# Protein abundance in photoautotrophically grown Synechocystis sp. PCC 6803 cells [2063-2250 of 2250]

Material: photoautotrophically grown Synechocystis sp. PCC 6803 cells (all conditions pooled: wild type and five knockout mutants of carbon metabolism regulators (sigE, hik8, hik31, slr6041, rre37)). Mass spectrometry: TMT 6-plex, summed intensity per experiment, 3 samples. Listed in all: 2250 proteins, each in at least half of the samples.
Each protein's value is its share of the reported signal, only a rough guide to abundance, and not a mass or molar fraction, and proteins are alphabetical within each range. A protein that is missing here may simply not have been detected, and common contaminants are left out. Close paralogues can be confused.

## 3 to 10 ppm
Gene or accession	Protein
aat	Leucyl/phenylalanyl-tRNA--protein transferase
cimA	(R)-citramalate synthase
lnt	Apolipoprotein N-acyltransferase
phaP	Phasin PhaP
sll0088	Sll0088 protein
sll0264	probable dioxygenase Rieske iron-sulfur component
sll0514	Uncharacterized protein sll0514
sll0547	unknown protein
sll0944	Uncharacterized protein sll0944
sll1005	MazG protein homolog
sll1037	unknown protein
sll1063	Sll1063 protein
sll1173	Sll1173 protein
sll1482	ABC transporter permease protein
sll1500	UPF0284 protein sll1500
sll1544	two-component response regulator NarL subfamily
sll1764	unknown protein
sll1833	penicillin-binding protein
sll1937	ferric uptake regulation protein
sll5050	probable glycosyltransferase
slr0216	bifunctional cobalamin biosynthesis protein CobP
slr0217	Slr0217 protein
slr0263	Slr0263 protein
slr0303	Slr0303 protein
slr0354	ATP-binding protein of ABC transporter
slr0397	Slr0397 protein
slr0459	Slr0459 protein
slr0533	two-component sensor histidine kinase
slr0724	HtaR suppressor protein homolog
slr0816	Slr0816 protein
slr1152	Uncharacterized protein slr1152
slr1183	Slr1183 protein
slr1196	periplasmic protein, function unknown
slr1253	unknown protein
slr1260	Slr1260 protein
slr1343	Slr1343 protein
slr1509	membrane subunit of a Ktr-like ion transport system
slr1568	Slr1568 protein
slr1767	Slr1767 protein
slr1928	type 4 pilin-like protein
slr2011	Slr2011 protein
slr6013	unknown protein
slr6015	unknown protein
slr6016	unknown protein
ssl0312	Ssl0312 protein
ssl7039	Ssl7039 protein
ssr2554	Ssr2554 protein
yefM	Antitoxin YefM

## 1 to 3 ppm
Id	Protein
arcC	Carbamate kinase
chlL	Light-independent protochlorophyllide reductase iron-sulfur ATP-binding protein
clpS	ATP-dependent Clp protease adapter protein ClpS
cysA	Sulfate/thiosulfate import ATP-binding protein CysA
dnaB	Replicative DNA helicase DnaB
glbN	Group 1 truncated hemoglobin GlbN
glpK	Glycerol kinase
hemJ	Protoporphyrinogen IX oxidase
hik2	Sensor histidine kinase Hik2
hik34	Sensor histidine kinase Hik34
hrcA	Heat-inducible transcription repressor HrcA
htrA	Putative serine protease HtrA
hypF	Carbamoyltransferase HypF
kdpA	Potassium-transporting ATPase potassium-binding subunit
kdpD	Putative sensor protein KdpD
lipA2	Lipoyl synthase 2
miaB	tRNA-2-methylthio-N(6)-dimethylallyladenosine synthase
mutL	DNA mismatch repair protein MutL
nadD	Probable nicotinate-nucleotide adenylyltransferase
pstB1	Phosphate import ATP-binding protein PstB 1
queE	7-carboxy-7-deazaguanine synthase
recF	DNA replication and repair protein RecF
recO	DNA repair protein RecO
ribF	Bifunctional riboflavin kinase/FMN adenylyltransferase
ruvB	Holliday junction branch migration complex subunit RuvB
ruvC	Crossover junction endodeoxyribonuclease RuvC
sll0016	probable membrane-bound lytic transglycosylase A
sll0095	Uncharacterized protein sll0095
sll0191	Uncharacterized PKHD-type hydroxylase sll0191
sll0296	Unidentified open reading frame
sll0448	unknown protein
sll0449	unknown protein
sll0471	Sll0471 protein
sll0662	4Fe-4S type iron-sulfur protein
sll0671	probable cation transporter
sll0704	cysteine desulfurase
sll0738	molybdate-binding periplasmic protein
sll0766	UPF0758 protein sll0766
sll1001	ATP-binding protein of ABC transporter
sll1061	unknown protein
sll1167	unknown protein
sll1236	unknown protein
sll1274	Sll1274 protein
sll1280	Sll1280 protein
sll1381	Sll1381 protein
sll1505	Sll1505 protein
sll1540	dolichyl-phosphate-mannose synthase
sll1606	Sll1606 protein
sll1768	probable oligopeptides ABC transporter permease protein
sll1858	unknown protein
sll1864	probable chloride channel protein
sll1872	transcriptional regulator
sll1934	Sll1934 protein
sll5026	Sll5026 protein
sll7063	unknown protein
sll8012	unknown protein
slr0121	Slr0121 protein
slr0143	Uncharacterized WD repeat-containing protein slr0143
slr0152	serine/threonine protein kinase
slr0195	Slr0195 protein
slr0199	Putative glutamine amidotransferase slr0199
slr0245	Uncharacterized protein slr0245
slr0254	Slr0254 protein
slr0337	Slr0337 protein
slr0373	Slr0373 protein
slr0572	unknown protein
slr0590	Slr0590 protein
slr0666	unknown protein
slr0788	similar to pre-B cell enhancing factor
slr0845	Slr0845 protein
slr0871	unknown protein
slr0920	mutator MutT protein
slr0937	unknown protein
slr1052	Slr1052 protein
slr1119	Slr1119 protein
slr1188	hypothetical protein
slr1237	cytosine deaminase
slr1241	Slr1241 protein
slr1298	Uncharacterized protein slr1298
slr1450	unknown protein
slr1464	UPF0026 protein slr1464
slr1474	Slr1474 protein
slr1493	Slr1493 protein
slr1520	oxidoreductase, aldo/keto reductase family
slr1566	Slr1566 protein
slr1567	unknown protein
slr1576	unknown protein
slr1608	Uncharacterized protein slr1608
slr1690	Slr1690 protein
slr1778	unknown protein
slr1787	thiamine-monophosphate kinase
slr1788	unknown protein
slr1805	two-component sensor histidine kinase
slr1862	unknown protein
slr1915	Slr1915 protein
slr1920	unknown protein
slr1950	copper-transporting P-type ATPase CtaA
slr2042	Uncharacterized protein slr2042
slr2115	unknown protein
slr2126	probable glycosyltransferase
slr2127	Slr2127 protein
slr5022	probable aminotransferase
slr5024	Slr5024 protein
slr6014	unknown protein
slr6034	cytidine deaminase
slr7010	unknown protein
ssl0438	similar to 50S ribosomal protein L12
ssl0511	Ssl0511 protein
ssl0832	Ssl0832 protein
ssr1260	hypothetical protein
ssr9004	hypothetical protein
trhO	tRNA uridine(34) hydroxylase
trmD	tRNA (guanine-N(1)-)-methyltransferase

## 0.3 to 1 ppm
Gene	Description
ghaB	Guanidine hydrolase-activating protein B
queG	Epoxyqueuosine reductase
recQ	ATP-dependent DNA helicase RecQ
sll0055	processing protease
sll0297	Sll0297 protein
sll0384	unknown protein
sll0685	Sll0685 protein
sll1161	probable adenylate cyclase
sll1241	unknown protein
sll1590	two-component sensor histidine kinase
sll1880	UPF0047 protein sll1880
sll1982	putative transposase
sll7077	Sll7077 protein
slr0109	unknown protein
slr0214	cytosine-specific methyltransferase(5-CGATCG-3)
slr0286	protein involved in functional assembly of photosystem II
slr0820	probable glycosyltransferase
slr0883	hypothetical protein
slr0935	Slr0935 protein
slr1535	Slr1535 protein
slr1592	Uncharacterized RNA pseudouridine synthase slr1592
slr1895	Slr1895 protein
slr6103	Slr6103 protein
slr6108	Slr6108 protein
slr8026	transcriptional regulatory protein MarR family

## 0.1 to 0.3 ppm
Id	Protein
sll1011	Sll1011 protein
ssl2999	hypothetical protein